# dacB (D-alanyl-D-alanine carboxypeptidase DacB), Escherichia coli

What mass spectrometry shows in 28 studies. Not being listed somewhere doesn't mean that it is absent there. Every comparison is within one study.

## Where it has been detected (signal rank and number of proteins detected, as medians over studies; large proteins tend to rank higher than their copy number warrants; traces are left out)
- cultured cells (Escherichia coli with Escherichia virus T7)  rank 1200 of 2700 (1 study)
- cultured cells  rank 1200 of 2100 (21 studies, middle half 980 to 1300)
- biofilm  rank 1700 of 2500 (1 study)

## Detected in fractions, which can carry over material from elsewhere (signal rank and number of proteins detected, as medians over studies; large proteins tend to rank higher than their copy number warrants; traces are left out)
- cultured cells, membrane vesicles, gradient fraction 4  rank 180 of 2000 (1 study)
- cultured cells, membrane vesicles, gradient fraction 5  rank 180 of 2000 (1 study)
- cultured cells, membrane vesicles, gradient fraction 3  rank 200 of 1600 (1 study)
- cultured cells, membrane vesicles, gradient fraction 6  rank 230 of 2000 (1 study)
- cultured cells, membranes  rank 290 of 2000 (1 study)
- cultured cells, membrane vesicles, gradient fraction 7  rank 330 of 2000 (1 study)
- cultured cells, membrane vesicles, gradient fraction 11  rank 380 of 1900 (1 study)
- cultured cells, insoluble fraction  rank 480 of 2100 (1 study)
- cultured cells, membrane vesicles, gradient fraction 8  rank 490 of 2000 (1 study)

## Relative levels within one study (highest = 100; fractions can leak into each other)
- fractions of cultured cells: membrane vesicles, gradient fraction 4 100, membrane vesicles, gradient fraction 5 87, membrane vesicles, gradient fraction 3 79, membrane vesicles, gradient fraction 6 68, down to membrane vesicles 28
- fractions of cultured cells: Tris/SDS-soluble fraction 100, Tris/Triton X-100-soluble fraction 16

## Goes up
- 90 min outgrowth vs stationary phase (0 min) — Escherichia coli K-12 cells growing in LB — 6.2-fold (n=2)
- nitroxoline-resistant mutant M10 vs wild type — Escherichia coli ATCC 25922 grown to early stationary phase in Mueller-Hinton broth — 1.5-fold (n=4)

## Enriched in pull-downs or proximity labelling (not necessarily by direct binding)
- Resc4 pull-down vs column without bait — soluble lysate of Escherichia coli on Ni-NTA columns — 3.2-fold (n=2)

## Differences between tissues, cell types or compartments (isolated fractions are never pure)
- Tris/SDS-soluble fraction vs Tris-soluble fraction — Escherichia coli K-12 MG1655 cells grown in LB to early stationary phase — quantified only in SDS-soluble (n=3)